## infC (Translation initiation factor IF-3), Yersinia pestis

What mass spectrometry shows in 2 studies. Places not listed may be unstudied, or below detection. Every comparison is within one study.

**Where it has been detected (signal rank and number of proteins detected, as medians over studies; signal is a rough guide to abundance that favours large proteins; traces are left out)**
- cultured cells: no. 300 of 1600 (1 study)
- flea proventriculus (Yersinia pestis with Xenopsylla cheopis): no. 350 of 1300 (1 study)

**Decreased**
- Yersinia pestis KIM10+ grown in LB broth at 37 °C to mid-exponential phase; hdfR deletion vs wild type, grown at 37 °C: 1.6× (n=5)